Danio rerio sdr39u1, Epimerase family protein SDR39U1 [A0A0R4IBT7]

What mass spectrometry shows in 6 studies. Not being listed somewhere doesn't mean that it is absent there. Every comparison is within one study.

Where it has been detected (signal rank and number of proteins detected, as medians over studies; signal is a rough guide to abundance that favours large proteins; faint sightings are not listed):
ventricle: rank 880 of 5000 (1 study)
atrium: rank 1200 of 5300 (1 study)
heart atrium: rank 500 of 830 (1 study)
liver: rank 1900 of 5200 (1 study)
larva: rank 2200 of 6000 (1 study)
PAC2 cells: rank 3500 of 6400 (1 study)
larval trunk: rank 3500 of 5700 (1 study)